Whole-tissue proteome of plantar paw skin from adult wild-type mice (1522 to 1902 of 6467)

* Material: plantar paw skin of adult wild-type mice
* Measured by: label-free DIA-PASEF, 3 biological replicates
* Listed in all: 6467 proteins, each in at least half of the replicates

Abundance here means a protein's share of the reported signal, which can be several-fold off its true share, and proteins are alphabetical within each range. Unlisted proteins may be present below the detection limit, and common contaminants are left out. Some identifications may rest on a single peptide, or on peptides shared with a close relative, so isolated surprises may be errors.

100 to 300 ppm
gene	accession	protein_name
Abhd14b	Q8VCR7	Putative protein-lysine deacylase ABHD14B
Acap2	Q6ZQK5	Arf-GAP with coiled-coil, ANK repeat and PH domain-containing protein 2
Acot13	Q9CQR4	Acyl-coenzyme A thioesterase 13
Acox3	Q9EPL9	Peroxisomal acyl-coenzyme A oxidase 3
Afm	O89020	Afamin
Ahsa1	Q8BK64	Activator of 90 kDa heat shock protein ATPase homolog 1
Apmap	Q9D7N9	Adipocyte plasma membrane-associated protein
Babam2	Q8K3W0	BRISC and BRCA1-A complex member 2
Bag3	Q9JLV1	BAG family molecular chaperone regulator 3
Braf	P28028	Serine/threonine-protein kinase B-raf
Cad	B2RQC6	Multifunctional protein CAD
Casp1	P29452	Caspase-1
Cdk9	Q99J95	Cyclin-dependent kinase 9
Cers4	Q9D6J1	Ceramide synthase 4
Clns1a	Q61189	Methylosome subunit pICln
Cnot1	Q6ZQ08	CCR4-NOT transcription complex subunit 1
Cr1l	Q64735	Complement component receptor 1-like protein
Csnk2a2	O54833	Casein kinase II subunit alpha'
Ctbp1/Ctbp2	O88712	C-terminal-binding protein 1
Cul4b	A2A432	Cullin-4B
Cwc15	Q9JHS9	Spliceosome-associated protein CWC15 homolog
Dctn4	Q8CBY8	Dynactin subunit 4
Dhfr	P00375	Dihydrofolate reductase
Dohh	Q99LN9	Deoxyhypusine hydroxylase
Dpep1	P31428	Dipeptidase 1
Eci1	P42125	Enoyl-CoA delta isomerase 1, mitochondrial
Eef1a2	P62631	Elongation factor 1-alpha 2
Efhd2	Q9D8Y0	EF-hand domain-containing protein D2
Fech	P22315	Ferrochelatase, mitochondrial
Fis1	Q9CQ92	Mitochondrial fission 1 protein
Flot2	Q60634	Flotillin-2
Fundc2	Q9D6K8	FUN14 domain-containing protein 2
Gja1	P23242	Gap junction alpha-1 protein
Gnb1	P62874	Guanine nucleotide-binding protein G(I)/G(S)/G(T) subunit beta-1
Gstt3	Q99L20	Glutathione S-transferase theta-3
Hmgcs2	P54869	Hydroxymethylglutaryl-CoA synthase, mitochondrial
Hmgn2	P09602	Non-histone chromosomal protein HMG-17
Hspa4l	P48722	Heat shock 70 kDa protein 4L
Idi1	P58044	Isopentenyl-diphosphate Delta-isomerase 1
Ints3	Q7TPD0	Integrator complex subunit 3
Iqgap2	Q3UQ44	Ras GTPase-activating-like protein IQGAP2
Kank2	Q8BX02	KN motif and ankyrin repeat domain-containing protein 2
Klc1	O88447	Kinesin light chain 1
Kpna3	O35344	Importin subunit alpha-4
Lonp1	Q8CGK3	Lon protease homolog, mitochondrial
Lrrfip2	Q91WK0	Leucine-rich repeat flightless-interacting protein 2
Lsm3	P62311	U6 snRNA-associated Sm-like protein LSm3
Mak16	Q8BGS0	Protein MAK16 homolog
Map1lc3a	Q91VR7	Microtubule-associated protein 1 light chain 3 alpha
Map7d1	A2AJI0	MAP7 domain-containing protein 1
Mfap5	Q9QZJ6	Microfibrillar-associated protein 5
Mlec	Q6ZQI3	Malectin
Mta3	Q924K8	Metastasis-associated protein MTA3
Myo19	Q5SV80	Unconventional myosin-XIX
Ncstn	P57716	Nicastrin
Ndufa11	Q9D8B4	NADH dehydrogenase [ubiquinone] 1 alpha subcomplex subunit 11
Ndufa9	Q9DC69	NADH dehydrogenase [ubiquinone] 1 alpha subcomplex subunit 9, mitochondrial
Ndufb2	Q9CPU2	NADH dehydrogenase [ubiquinone] 1 beta subcomplex subunit 2, mitochondrial
Ndufb9	Q9CQJ8	NADH dehydrogenase [ubiquinone] 1 beta subcomplex subunit 9
Ndufs2	Q91WD5	NADH dehydrogenase [ubiquinone] iron-sulfur protein 2, mitochondrial
Nmt1	O70310	Glycylpeptide N-tetradecanoyltransferase 1
Nqo1	Q64669	NAD(P)H dehydrogenase [quinone] 1
Obp1a	Q9D3H2	Odorant-binding protein 1a
Osbpl1a	Q91XL9	Oxysterol-binding protein-related protein 1
Pgp	Q8CHP8	Glycerol-3-phosphate phosphatase
Pla2g2f	Q9QZT4	Group IIF secretory phospholipase A2
Ppic	P30412	Peptidyl-prolyl cis-trans isomerase C
Prom2	Q3UUY6	Prominin-2
Psmd8	Q9CX56	26S proteasome non-ATPase regulatory subunit 8
Purb	O35295	Transcriptional regulator protein Pur-beta
Pycr2	Q922Q4	Pyrroline-5-carboxylate reductase 2
Rab8a	P55258	Ras-related protein Rab-8A
Rbm39	Q8VH51	RNA-binding protein 39
Rdh11	Q9QYF1	Retinol dehydrogenase 11
Rps29	P62274	Small ribosomal subunit protein uS14
Rsu1	Q01730	Ras suppressor protein 1
RTRAF	Q9CQE8	RNA transcription, translation and transport factor protein
Scel	Q9EQG3	Sciellin
Sec23b	Q9D662	Protein transport protein Sec23B
Sf3a1	Q8K4Z5	Splicing factor 3A subunit 1
Smap1	Q91VZ6	Stromal membrane-associated protein 1
Snrpa	Q62189	U1 small nuclear ribonucleoprotein A
Snrpb	P27048	Small nuclear ribonucleoprotein-associated protein B
Spcs3	Q6ZWQ7	Signal peptidase complex subunit 3
Srp68	Q8BMA6	Signal recognition particle subunit SRP68
Tdh	Q8K3F7	L-threonine 3-dehydrogenase, mitochondrial
Tle3	Q08122	Transducin-like enhancer protein 3
Tnni1	Q9WUZ5	Troponin I, slow skeletal muscle
Tns2/Tns3	Q8CGB6	Tensin-2
Tollip	Q9QZ06	Toll-interacting protein
Top2a/Top2b	Q01320	DNA topoisomerase 2-alpha
Tor3a	Q9ER38	Torsin-3A
Txndc5	Q91W90	Thioredoxin domain-containing protein 5
Ube2i	P63280	SUMO-conjugating enzyme UBC9
Vapa	Q9WV55	Vesicle-associated membrane protein-associated protein A
Vcan	Q62059	Versican core protein
Vps25	Q9CQ80	Vacuolar protein-sorting-associated protein 25
Vps29	Q9QZ88	Vacuolar protein sorting-associated protein 29
Vps33a	Q9D2N9	Vacuolar protein sorting-associated protein 33A
Zmpste24	Q80W54	CAAX prenyl protease 1 homolog
Zw10	O54692	Centromere/kinetochore protein zw10 homolog

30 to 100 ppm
gene_name	accession	protein
Aacs	Q9D2R0	Acetoacetyl-CoA synthetase
Ablim1	Q8K4G5	Actin-binding LIM protein 1
Acin1	Q9JIX8	Apoptotic chromatin condensation inducer in the nucleus
Acp3	Q8CE08	Prostatic acid phosphatase
Acp6	Q8BP40	Lysophosphatidic acid phosphatase type 6
Acp7	Q8BX37	Acid phosphatase type 7
Acsl5	Q8JZR0	Long-chain-fatty-acid--CoA ligase 5
Actl6a	Q9Z2N8	Actin-like protein 6A
Actr1b	Q8R5C5	Beta-centractin
Adam10	O35598	Disintegrin and metalloproteinase domain-containing protein 10
Ago2	Q8CJG0	Protein argonaute-2
Agpat3	Q9D517	1-acyl-sn-glycerol-3-phosphate acyltransferase gamma
Aifm1	Q9Z0X1	Apoptosis-inducing factor 1, mitochondrial
Ampd1	Q3V1D3	AMP deaminase 1
Ankrd17	Q99NH0	Ankyrin repeat domain-containing protein 17
Ap1s1	P61967	AP-1 complex subunit sigma-1A
Ap2a1/Ap2a2	P17426	AP-2 complex subunit alpha-1
Aplf	Q9D842	Aprataxin and PNK-like factor
Apod	P51910	Apolipoprotein D
Apoh	Q01339	Beta-2-glycoprotein 1
Arfgap2	Q99K28	ADP-ribosylation factor GTPase-activating protein 2
Arfgef2	A2A5R2	Brefeldin A-inhibited guanine nucleotide-exchange protein 2
Arih1	Q9Z1K5	E3 ubiquitin-protein ligase ARIH1
Asns	Q61024	Asparagine synthetase [glutamine-hydrolyzing]
Atg3	Q9CPX6	Ubiquitin-like-conjugating enzyme ATG3
Atp13a1	Q9EPE9	Endoplasmic reticulum transmembrane helix translocase
Atp6ap1	Q9R1Q9	V-type proton ATPase subunit S1
Atp6v0a1	Q9Z1G4	V-type proton ATPase 116 kDa subunit a 1
Atxn2l	Q7TQH0	Ataxin-2-like protein
Azgp1	Q64726	Zinc-alpha-2-glycoprotein
B2m	P01887	Beta-2-microglobulin
Bag1	Q60739	BAG family molecular chaperone regulator 1
Bbox1	Q924Y0	Gamma-butyrobetaine dioxygenase
Bin1	O08539	Myc box-dependent-interacting protein 1
Bnipl	Q99JU7	Bcl-2/adenovirus E1B 19 kDa-interacting protein 2-like protein
Bpifc	Q8C186	BPI fold-containing family C protein
Btf3l4	Q9CQH7	Transcription factor BTF3 homolog 4
C4b	P01029	Complement C4-B
C8b	Q8BH35	Complement component C8 beta chain
Cab39	Q06138	Calcium-binding protein 39
Camk2d	Q6PHZ2	Calcium/calmodulin-dependent protein kinase type II subunit delta
Cbx1	P83917	Chromobox protein homolog 1
Cdc5l	Q6A068	Cell division cycle 5-like protein
Cfb	P04186	Complement factor B
Cfd	P03953	Complement factor D
Chdh	Q8BJ64	Choline dehydrogenase, mitochondrial
Chil3	O35744	Chitinase-like protein 3
Chmp1a	Q921W0	Charged multivesicular body protein 1a
Cisd1	Q91WS0	CDGSH iron-sulfur domain-containing protein 1
Cldn1	O88551	Claudin-1
Clptm1	Q8VBZ3	Putative lipid scramblase CLPTM1
Cltb	Q6IRU5	Clathrin light chain B
Cmbl	Q8R1G2	Carboxymethylenebutenolidase homolog
Cnbp	P53996	CCHC-type zinc finger nucleic acid binding protein
Col15a1	O35206	Collagen alpha-1(XV) chain
Col28a1	Q2UY11	Collagen alpha-1(XXVIII) chain
Col4a2	P08122	Collagen alpha-2(IV) chain
Commd7	Q8BG94	COMM domain-containing protein 7
Cops2	P61202	COP9 signalosome complex subunit 2
Cops4	O88544	COP9 signalosome complex subunit 4
Cpne1	Q8C166	Copine-1
Cpne3	Q8BT60	Copine-3
Cpped1	Q8BFS6	Serine/threonine-protein phosphatase CPPED1
Cpsf7	Q8BTV2	Cleavage and polyadenylation specificity factor subunit 7
Cpt1a	P97742	Carnitine O-palmitoyltransferase 1, liver isoform
Csk	P41241	Tyrosine-protein kinase CSK
Csnk2a1	Q60737	Casein kinase II subunit alpha
Ctsl	P06797	Procathepsin L
Cul1	Q9WTX6	Cullin-1
Cul3	Q9JLV5	Cullin-3
Cyp2f2	P33267	Cytochrome P450 2F2
Cyria/Cyrib	Q8BHZ0	CYFIP-related Rac1 interactor A
Czib	Q8BHG2	CXXC motif containing zinc binding protein
Dad1	P61804	Dolichyl-diphosphooligosaccharide--protein glycosyltransferase subunit DAD1
Ddi2	A2ADY9	Protein DDI1 homolog 2
Ddx46	Q569Z5	Probable ATP-dependent RNA helicase DDX46
Dip2b	Q3UH60	Disco-interacting protein 2 homolog B
Dnajc8	Q6NZB0	DnaJ homolog subfamily C member 8
Dock2	Q8C3J5	Dedicator of cytokinesis protein 2
Dpm1	O70152	Dolichol-phosphate mannosyltransferase subunit 1
Echdc1	Q9D9V3	Ethylmalonyl-CoA decarboxylase
Efemp1	Q8BPB5	EGF-containing fibulin-like extracellular matrix protein 1
Efl1	Q8C0D5	Elongation factor-like GTPase 1
Eif2b2	Q99LD9	Translation initiation factor eIF2B subunit beta
Engase	Q8BX80	Cytosolic endo-beta-N-acetylglucosaminidase
Esrp2	Q8K0G8	Epithelial splicing regulatory protein 2
Exosc3	Q7TQK4	Exosome complex component RRP40
F2	P19221	Prothrombin
F3	P20352	Tissue factor
Farsa	Q8C0C7	Phenylalanine--tRNA ligase alpha subunit
Farsb	Q9WUA2	Phenylalanine--tRNA ligase beta subunit
Fhip2a	Q8CDM8	FHF complex subunit HOOK interacting protein 2A
Fkbp9	Q9Z247	Peptidyl-prolyl cis-trans isomerase FKBP9
G3bp2	P97379	Ras GTPase-activating protein-binding protein 2
Gabarapl2	P60521	Gamma-aminobutyric acid receptor-associated protein-like 2
Gcn1	E9PVA8	Stalled ribosome sensor GCN1
Gfap	P03995	Glial fibrillary acidic protein
Gfus	P23591	GDP-L-fucose synthase
Gmfb	Q9CQI3	Glia maturation factor beta
Gna13	P27601	Guanine nucleotide-binding protein subunit alpha-13
Grhpr	Q91Z53	Glyoxylate reductase/hydroxypyruvate reductase
Gsr	P47791	Glutathione reductase, mitochondrial
Gsta4	P24472	Glutathione S-transferase A4
Gtf2i	Q9ESZ8	General transcription factor II-I
Hebp2	Q9WU63	Heme-binding protein 2
Hk2	O08528	Hexokinase-2
Hmgb3	O54879	High mobility group protein B3
Hnrnpul1	Q8VDM6	Heterogeneous nuclear ribonucleoprotein U-like protein 1
Hsd17b11	Q9EQ06	Estradiol 17-beta-dehydrogenase 11
Hsd17b7	O88736	3-keto-steroid reductase/17-beta-hydroxysteroid dehydrogenase 7
Hsd17b8	P50171	(3R)-3-hydroxyacyl-CoA dehydrogenase
Hsdl2	Q2TPA8	Hydroxysteroid dehydrogenase-like protein 2
Hspb2	Q99PR8	Heat shock protein beta-2
Hsph1	Q61699	Heat shock protein 105 kDa
Iars1	Q8BU30	Isoleucine--tRNA ligase, cytoplasmic
Igbp1	Q61249	Immunoglobulin-binding protein 1
Impa2	Q91UZ5	Inositol monophosphatase 2
Itgav	P43406	Integrin alpha-V
Itih1	Q61702	Inter-alpha-trypsin inhibitor heavy chain H1
Ivl	P48997	Involucrin
Klhl41	A2AUC9	Kelch-like protein 41
L2hgdh	Q91YP0	L-2-hydroxyglutarate dehydrogenase, mitochondrial
Ldah	Q8BVA5	Lipid droplet-associated hydrolase
Lims1	Q99JW4	LIM and senescent cell antigen-like-containing domain protein 1
Lin7c	O88952	Protein lin-7 homolog C
Lipe	P54310	Hormone-sensitive lipase
Lman1	Q9D0F3	Protein ERGIC-53
Lman2	Q9DBH5	Vesicular integral-membrane protein VIP36
Lrrc47	Q505F5	Leucine-rich repeat-containing protein 47
Lsm2	O35900	U6 snRNA-associated Sm-like protein LSm2
Lsm4	Q9QXA5	U6 snRNA-associated Sm-like protein LSm4
Lsp1	P19973	Lymphocyte-specific protein 1
Luc7l2	Q7TNC4	Putative RNA-binding protein Luc7-like 2
Lxn	P70202	Latexin
Lypla1	P97823	Acyl-protein thioesterase 1
Magt1	Q9CQY5	Dolichyl-diphosphooligosaccharide--protein glycosyltransferase subunit MAGT1
Map1s	Q8C052	Microtubule-associated protein 1S
Map2k4	P47809	Dual specificity mitogen-activated protein kinase kinase 4
Map7	O88735	Ensconsin
Marchf5	Q3KNM2	E3 ubiquitin-protein ligase MARCHF5
Mat2b	Q99LB6	Methionine adenosyltransferase 2 subunit beta
Mcm3	P25206	DNA replication licensing factor MCM3
Mcm7	Q61881	DNA replication licensing factor MCM7
Mfge8	P21956	Lactadherin
Mfn1	Q811U4	Mitofusin-1
Mier1	Q5UAK0	Mesoderm induction early response protein 1
Mlf2	Q99KX1	Myeloid leukemia factor 2
Mocos	Q14CH1	Molybdenum cofactor sulfurase
Mpdu1	Q9R0Q9	Mannose-P-dolichol utilization defect 1 protein
Mpp1	P70290	55 kDa erythrocyte membrane protein
Mri1	Q9CQT1	Methylthioribose-1-phosphate isomerase
Mrpl22	Q8BU88	Large ribosomal subunit protein uL22m
Msh6	P54276	DNA mismatch repair protein Msh6
Mtap	Q9CQ65	S-methyl-5'-thioadenosine phosphorylase
Mtch2	Q791V5	Mitochondrial carrier homolog 2
Mvd	Q99JF5	Diphosphomevalonate decarboxylase
Myg1	Q9JK81	MYG1 exonuclease
Myom3	A2ABU4	Myomesin-3
Naa25	Q8BWZ3	N-alpha-acetyltransferase 25, NatB auxiliary subunit
Naxd	Q9CZ42	ATP-dependent (S)-NAD(P)H-hydrate dehydratase
Naxe	Q8K4Z3	NAD(P)H-hydrate epimerase
Ncln	Q8VCM8	BOS complex subunit NCLN
Ndufa7	Q9Z1P6	NADH dehydrogenase [ubiquinone] 1 alpha subcomplex subunit 7
Ndufb5	Q9CQH3	NADH dehydrogenase [ubiquinone] 1 beta subcomplex subunit 5, mitochondrial
Ndufv2	Q9D6J6	NADH dehydrogenase [ubiquinone] flavoprotein 2, mitochondrial
Nedd8	P29595	Ubiquitin-like protein NEDD8
Nfib	P97863	Nuclear factor 1 B-type
Nfix	P70257	Nuclear factor 1 X-type
Nomo1	Q6GQT9	BOS complex subunit NOMO1
Npc2	Q9Z0J0	NPC intracellular cholesterol transporter 2
Nt5c3b	Q3UFY7	7-methylguanosine phosphate-specific 5'-nucleotidase
Nudt21	Q9CQF3	Cleavage and polyadenylation specificity factor subunit 5
Nup107	Q8BH74	Nuclear pore complex protein Nup107
Obp1b	A2AEP0	Odorant-binding protein 1b
Oxsr1	Q6P9R2	Serine/threonine-protein kinase OSR1
Pacsin2	Q9WVE8	Protein kinase C and casein kinase substrate in neurons protein 2
Pafah2	Q8VDG7	Platelet-activating factor acetylhydrolase 2, cytoplasmic
Parp4	E9PYK3	Protein mono-ADP-ribosyltransferase PARP4
Pccb	Q99MN9	Propionyl-CoA carboxylase beta chain, mitochondrial
Pck2	Q8BH04	Phosphoenolpyruvate carboxykinase [GTP], mitochondrial
Pdcd11	Q6NS46	Protein RRP5 homolog
Pde12	Q3TIU4	2',5'-phosphodiesterase 12
Pdlim4	P70271	PDZ and LIM domain protein 4
Pdlim7	Q3TJD7	PDZ and LIM domain protein 7
Pdxdc1	Q99K01	Pyridoxal-dependent decarboxylase domain-containing protein 1
Pex5	O09012	Peroxisomal targeting signal 1 receptor
Pfas	Q5SUR0	Phosphoribosylformylglycinamidine synthase
Pir	Q9D711	Pirin
Pitpnb	P53811	Phosphatidylinositol transfer protein beta isoform
Pitrm1	Q8K411	Presequence protease, mitochondrial
Plaa	P27612	Phospholipase A-2-activating protein
Plin1	Q8CGN5	Perilipin-1
Plin4	O88492	Perilipin-4
Plpbp	Q9Z2Y8	Pyridoxal phosphate homeostasis protein
Plpp3	Q99JY8	Phospholipid phosphatase 3
Plxdc2	Q9DC11	Plexin domain-containing protein 2
Pno1	Q9CPS7	RNA-binding protein PNO1
Pon3	Q62087	Serum paraoxonase/lactonase 3
Ppm1b	P36993	Protein phosphatase 1B
Ppp1cc	P63087	Serine/threonine-protein phosphatase PP1-gamma catalytic subunit
Ppp1r37	Q8BKR5	Protein phosphatase 1 regulatory subunit 37
Ppp1r7	Q3UM45	Protein phosphatase 1 regulatory subunit 7
Ppp4r3b	Q922R5	Serine/threonine-protein phosphatase 4 regulatory subunit 3B
Prkaca/Prkacb	P05132	cAMP-dependent protein kinase catalytic subunit alpha
Prrc1	Q3UPH1	Protein PRRC1
Psen1	P49769	Presenilin-1
Psme3	P61290	Proteasome activator complex subunit 3
Pus7	Q91VU7	Pseudouridylate synthase 7 homolog
Qsox1	Q8BND5	Sulfhydryl oxidase 1
Rab8b	P61028	Ras-related protein Rab-8B
Ralb	Q9JIW9	Ras-related protein Ral-B
Rap1gds1	E9Q912	Rap1 GTPase-GDP dissociation stimulator 1
Rbbp7	Q60973	Histone-binding protein RBBP7
Rbp2	Q08652	Retinol-binding protein 2
Rgn	Q64374	Regucalcin
Rnpep	Q8VCT3	Aminopeptidase B
Rps6ka3	P18654	Ribosomal protein S6 kinase alpha-3
Rtn2	O70622	Reticulon-2
Rufy1	Q8BIJ7	RUN and FYVE domain-containing protein 1
Sar1b	Q9CQC9	Small COPII coat GTPase SAR1B
Scamp1	Q8K021	Secretory carrier-associated membrane protein 1
Scfd1	Q8BRF7	Sec1 family domain-containing protein 1
Scp2	P32020	Sterol carrier protein 2
Septin10	Q8C650	Septin-10
Serhl	Q9EPB5	Serine hydrolase-like protein
Serpinf2	Q61247	Alpha-2-antiplasmin
Sfxn1	Q99JR1	Sideroflexin-1
Sgta	Q8BJU0	Small glutamine-rich tetratricopeptide repeat-containing protein alpha
Sh3gl1/Sh3gl2	Q62419	Endophilin-A2
Sirt2	Q8VDQ8	NAD-dependent protein deacetylase sirtuin-2
Slc25a24	Q8BMD8	Mitochondrial adenyl nucleotide antiporter SLC25A24
Slc2a1	P17809	Solute carrier family 2, facilitated glucose transporter member 1
Smarca5	Q91ZW3	SWI/SNF-related matrix-associated actin-dependent regulator of chromatin subfamily A member 5
Smc2	Q8CG48	Structural maintenance of chromosomes protein 2
Smc3	Q9CW03	Structural maintenance of chromosomes protein 3
Smpd1	Q04519	Sphingomyelin phosphodiesterase
Snrpb2	Q9CQI7	U2 small nuclear ribonucleoprotein B''
Snw1	Q9CSN1	SNW domain-containing protein 1
Snx12/Snx3	O70493	Sorting nexin-12
Sorbs1	Q62417	Sorbin and SH3 domain-containing protein 1
Sord	Q64442	Sorbitol dehydrogenase
Sowahc	Q8C0J6	Ankyrin repeat domain-containing protein SOWAHC
Sparc	P07214	SPARC
Sptlc1	O35704	Serine palmitoyltransferase 1
Sptlc2	P97363	Serine palmitoyltransferase 2
Srsf4	Q8VE97	Serine/arginine-rich splicing factor 4
Ssr3	Q9DCF9	Translocon-associated protein subunit gamma
Stat5a/Stat5b	P42230	Signal transducer and activator of transcription 5A
Stoml2	Q99JB2	Stomatin-like protein 2, mitochondrial
Syn1/Syn2	O88935	Synapsin-1
Tcof1	O08784	Treacle protein
Tial1	P70318	Nucleolysin TIAR
Timm23	Q9WTQ8	Mitochondrial import inner membrane translocase subunit Tim23
Tinagl1	Q99JR5	Tubulointerstitial nephritis antigen-like
Tiprl	Q8BH58	TIP41-like protein
Tjp2	Q9Z0U1	Tight junction protein 2
Tlcd3a	Q5ND56	TLC domain-containing protein 3A
Tmem65	Q4VAE3	Transmembrane protein 65
Tmx1	Q8VBT0	Thioredoxin-related transmembrane protein 1
Tmx3	Q8BXZ1	Protein disulfide-isomerase TMX3
Tnpo1	Q8BFY9	Transportin-1
Tnr	Q8BYI9	Tenascin-R
Tomm40	Q9QYA2	Mitochondrial import receptor subunit TOM40 homolog
Tpp2	Q64514	Tripeptidyl-peptidase 2
Tprg1	Q8CB49	Tumor protein p63-regulated gene 1 protein
Trmt112	Q9DCG9	Multifunctional methyltransferase subunit TRM112-like protein
Tsg101	Q61187	Tumor susceptibility gene 101 protein
Tsn	Q62348	Translin
Uap1	Q91YN5	UDP-N-acetylhexosamine pyrophosphorylase
Ube2m	P61082	NEDD8-conjugating enzyme Ubc12
Uevld	Q3U1V6	Ubiquitin-conjugating enzyme E2 variant 3
Uqcrq	Q9CQ69	Cytochrome b-c1 complex subunit 8
Usp24	B1AY13	Ubiquitin carboxyl-terminal hydrolase 24
Usp4	P35123	Ubiquitin carboxyl-terminal hydrolase 4
Vamp8	O70404	Vesicle-associated membrane protein 8
Vps26b	Q8C0E2	Vacuolar protein sorting-associated protein 26B
Vsnl1	P62761	Visinin-like protein 1
Vtn	P29788	Vitronectin
Wfdc12	Q9JHY3	WAP four-disulfide core domain protein 12
Znf830	Q8R1N0	Zinc finger protein 830